Title: KBTB1 (Kelch repeat and BTB domain-containing protein A55), Vaccinia virus

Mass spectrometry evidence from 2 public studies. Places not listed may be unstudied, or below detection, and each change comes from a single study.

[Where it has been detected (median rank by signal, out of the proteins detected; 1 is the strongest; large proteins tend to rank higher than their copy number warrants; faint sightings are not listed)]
  HFFF-TERT fibroblasts (Homo sapiens with Vaccinia virus)  #1300 of 7200 (1 study)

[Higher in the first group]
  vaccinia virus 4 h vs 18 h mock, in human HFFF-TERT fibroblasts: 2.4× (n=3)
  vaccinia virus 6 h vs 18 h mock, in human HFFF-TERT fibroblasts: 4.2× (n=3)
  vaccinia virus 8 h vs 18 h mock, in human HFFF-TERT fibroblasts: 5.2× (n=3)
  vaccinia virus 12 h vs 18 h mock, in human HFFF-TERT fibroblasts: 7.1× (n=3); this study has 2 more such comparisons
  vvDD-IL15 vaccinia virus infection vs mock, in human PANC-1 pancreatic carcinoma cells: 5.5× (n=4)
  vvDD-IL2 vaccinia virus infection vs mock, in human PANC-1 pancreatic carcinoma cells: 5.9× (n=4)

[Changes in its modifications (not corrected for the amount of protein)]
  T548 phosphorylation (P24768): vvDD-IL2 vaccinia virus infection vs mock, in human PANC-1 pancreatic carcinoma cells: 2.1× higher (n=4)